# Mfsd5, Molybdate-anion transporter in Mus musculus

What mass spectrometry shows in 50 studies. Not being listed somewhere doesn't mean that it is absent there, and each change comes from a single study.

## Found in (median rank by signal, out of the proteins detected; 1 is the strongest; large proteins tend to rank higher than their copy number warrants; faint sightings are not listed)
* MIN6 cells: rank 2100 of 8300 (1 study)
* naive CD4+ T cells: rank 2400 of 4500 (1 study)
* paw skin: rank 3200 of 6900 (2 studies, 3000 to 3400)
* splenic red pulp macrophages: rank 3100 of 6400 (1 study)
* brain endothelial cells: rank 3400 of 7200 (1 study)
* peritoneal macrophages: rank 3400 of 6800 (1 study)
* BV-2 cells: rank 3900 of 8100 (1 study)
* cultured microglia: rank 3700 of 7000 (1 study)
* C2C12 cells: rank 3800 of 7200 (1 study)
* glomeruli: rank 4500 of 9700 (1 study)
* microglia: rank 3800 of 7000 (3 studies, 1600 to 4800)
* kidney glomerulus: rank 4400 of 8800 (1 study)
* NIH-3T3 cells: rank 4000 of 6800 (2 studies, 3600 to 4300)
* gonadal white adipocytes: rank 4200 of 7600 (1 study)
* embryonic stem cells: rank 3600 of 5700 (2 studies, 3000 to 4300)
* bone marrow-derived macrophages: rank 4100 of 6500 (3 studies, 3500 to 4500)
* hepatoma cells: rank 4800 of 8600 (1 study)
* visceral adipose tissue: rank 4900 of 8700 (1 study)
* embryonic fibroblasts: rank 4300 of 6400 (5 studies, 3300 to 4500)
* subcutaneous adipose tissue: rank 5000 of 8700 (1 study)
* stomach: rank 4500 of 7100 (1 study)
* IMG microglial cells: rank 4800 of 8100 (1 study)
* spinal cord macrophages: rank 5000 of 8400 (1 study)
* liver sinusoidal endothelial cells: rank 4400 of 6500 (1 study)
* adipose tissue: rank 4500 of 6500 (1 study)
* hematopoietic progenitor cells: rank 4500 of 6600 (1 study)
* small intestine: rank 4700 of 6900 (1 study)
* dorsal root ganglion: rank 5600 of 8800 (2 studies, 5200 to 6000)
* fibroblasts: rank 5300 of 7900 (1 study)
* hippocampus: rank 5500 of 8400 (1 study)
* liver: rank 5800 of 8600 (3 studies, 2400 to 6100)
* colon: rank 6200 of 9400 (2 studies, 5500 to 6800)
* lung: rank 6200 of 9400 (2 studies, 6100 to 6400)

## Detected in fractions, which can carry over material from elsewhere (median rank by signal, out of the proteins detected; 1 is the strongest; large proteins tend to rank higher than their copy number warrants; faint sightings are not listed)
* bone marrow, membranes: rank 1900 of 8900 (1 study)

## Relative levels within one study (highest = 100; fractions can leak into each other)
* fractions of 4T1 cells: motile vesicles 100, blebbisomes 67, 2800 g pellet 46, large extracellular vesicles 20, down to small extracellular vesicles 18

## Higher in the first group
* Myc knockout vs control [splenic follicular B cells from mice, sorted and activated in culture with anti-IgM and IL-4 for 24 h]: 1.9x (n=3)
* hepatocyte-specific Atg7 knockout vs control [cytoplasmic fraction of livers from 3-month-old C57BL/6 mice]: 8.8x
* hepatocyte Atg7 knockout with p62 S351A vs control [cytoplasmic fraction of livers from 3-month-old C57BL/6 mice]: 5.6x

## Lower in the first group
* TLR9 ligand added vs none, in wild-type B cells stimulated with anti-IgM and anti-CD40 [splenic CD23+ B cells from mice, purified and stimulated in vitro]: 1.4x (n=4)
* anti-IgM + anti-CD40 + IL-4 (40 h) vs naive [B cells purified from lymph nodes of adult C57BL/6 mice]: 3x (n=3)
* LPS (6 h) vs untreated [immortalized mouse macrophages (wild type)]: 4.8x (n=3)
* LPS (24 h) vs untreated [immortalized mouse macrophages (wild type)]: 2.3x (n=3)
* LPS (6 h) vs untreated, in MARCKS knockout cells [immortalized mouse macrophages with CRISPR MARCKS knockout]: 2.1x (n=3)
* LPS (24 h) vs untreated, in MARCKS knockout cells [immortalized mouse macrophages with CRISPR MARCKS knockout]: 1.9x (n=3)
* Ndufs4 knockout vs non-targeting control [allograft tumors of mouse melanoma cells grown in C57BL/6 mice]: 1.3x (n=4)
* IFN-γ and LPS (24 h) vs untreated [mouse RAW264.7 macrophage cell line]: 3x (n=3, technical repeats)

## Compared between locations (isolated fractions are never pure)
* MoVes vs small EVs [extracellular vesicles from mouse 4T1 breast cancer cells]: 6.3x higher (n=3)
* MoVes vs large EVs [extracellular vesicles from mouse 4T1 breast cancer cells]: 4.5x higher (n=3)